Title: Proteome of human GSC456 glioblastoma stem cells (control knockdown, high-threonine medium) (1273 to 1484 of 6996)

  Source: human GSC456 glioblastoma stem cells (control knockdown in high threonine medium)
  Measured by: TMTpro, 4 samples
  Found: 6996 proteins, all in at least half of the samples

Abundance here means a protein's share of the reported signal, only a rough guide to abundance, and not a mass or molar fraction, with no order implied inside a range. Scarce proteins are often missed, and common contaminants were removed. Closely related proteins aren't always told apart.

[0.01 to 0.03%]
  AARS2
  ABCD3
  ACAD9
  ACAP2
  ACOT9
  ACSL3
  ADRM1
  AIMP2
  AK3
  AKT1
  ALDH4A1
  ARFGAP2
  ARPC1B
  ATP6V1E1
  BAG3
  BRD4
  C15orf38-AP3S2
  CA2
  CAMSAP1
  CAPN1
  CBSL
  CBX5
  CC2D1A
  CDH2
  CELF2
  CLIC4
  CNBP
  COPS2
  CPSF2
  CPVL
  CRYZ
  CTNNBL1
  CYRIB
  DBNL
  DBT
  DLGAP4
  DNAAF5
  DNAJB11
  DNAJC8
  DPYSL4
  DYNC1LI2
  Transmembrane 9 superfamily member (E9PSI1)
  EEF1B2
  EEF1E1
  EFL1
  EGFR
  EHD1
  EIF2D
  EIF3J
  EIF4G3
  ELP1
  ELP2
  ERAP2
  ERH
  EXOC7
  FADS2
  FAM114A2
  FARSA
  FECH
  FKBP15
  FLII
  FMR1
  GBF1
  GEMIN4
  GFPT1
  GLRX3
  GNL1
  GPD1L
  GPD2
  GTF3C1
  GTPBP1
  DnaJ homolog subfamily C member 14 (H0YHG0)
  HERC4
  HIBADH
  HMGB3
  HNRNPAB
  HNRNPH1
  HPRT1
  HSD17B11
  ILK
  IMPDH1
  INTS3
  ISYNA1
  ITSN1
  KDM1A
  KPNA6
  LGALS3
  LGALS3BP
  LLGL1
  LNPEP
  LUC7L2
  MAP1S
  MAP2K3
  MARK3
  MAT2B
  METAP2
  METTL3
  MLYCD
  MMAB
  MPDZ
  MRPL1
  MRPL15
  MRPL39
  MTA1
  MTAP
  MYO1C
  MYOF
  NCAPG
  NCLN
  NDUFA9
  NDUFS2
  NHSL1
  NMT1
  NUCB1
  NUCKS1
  NUDCD1
  NUDT5
  OGFR
  PARN
  PCID2
  PCK2
  PCNP
  PCYT1A
  PDHB
  PEPD
  PHF5A
  PIK3C3
  PIN4
  PM20D2
  PMVK
  POLDIP2
  POLR3A
  PPP1R9B
  PPP2R1B
  PPP2R5D
  PPWD1
  PRDX4
  PREPL
  PRIM1
  PRPF31
  PSMB2
  PSMB6
  PSMD4
  PSMD5
  PSME2
  PTGES2
  PTGR3
  PTK7
  PTPA
  PTPRZ1
  PXN
  PYCR1
  QKI
  RAB10
  RAB12
  RAB8A
  RABGGTA
  RALGAPA1
  RBM4
  RFC2
  RNASEH2B
  RPL27
  RTRAF
  RUFY3
  S100A11
  SAMM50
  SCRN1
  SEC62
  SETD3
  SIN3A
  SLC12A2
  SLC16A1
  SNRPA
  SOD1
  SPAG7
  SPTLC2
  SRSF3
  SRSF9
  STAG2
  STK24
  STT3A
  SUPV3L1
  SV2A
  SVIL
  SYAP1
  TARDBP
  TBC1D15
  TECR
  TELO2
  THNSL1
  THUMPD1
  TM9SF3
  TMOD3
  TNC
  TTC19
  TXNRD2
  UAP1
  UBAP2
  UBR7
  UBXN7
  USP15
  USP39
  VAV2
  VPS4A
  WDR12
  WDR82
  YTHDF2
  YWHAH
  ZC3H14
  ZC3H18
  ZFR
  ZNF598